Helicobacter pylori Aspartate--tRNA(Asp/Asn) ligase (aspS)

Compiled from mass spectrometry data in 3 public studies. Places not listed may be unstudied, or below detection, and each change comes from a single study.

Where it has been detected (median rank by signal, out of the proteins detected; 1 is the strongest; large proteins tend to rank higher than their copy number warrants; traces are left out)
* cultured cells: #210 of 1100 (3 studies, 110 to 340)

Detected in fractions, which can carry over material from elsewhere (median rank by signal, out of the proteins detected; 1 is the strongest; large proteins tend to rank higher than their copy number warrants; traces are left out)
* cultured cells, shaving supernatant: #220 of 800 (1 study)

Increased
* trypsin shaving vs no trypsin, 10 min, unfixed cells [shaving supernatant of live Helicobacter pylori strain J99 cells]: 1.9-fold (n=4)
* trypsin shaving vs no trypsin, 20 min, unfixed cells [shaving supernatant of live Helicobacter pylori strain J99 cells]: 2.8-fold (n=4)
* trypsin shaving vs no trypsin, 30 min, unfixed cells [shaving supernatant of live Helicobacter pylori strain J99 cells]: 3.4-fold (n=4)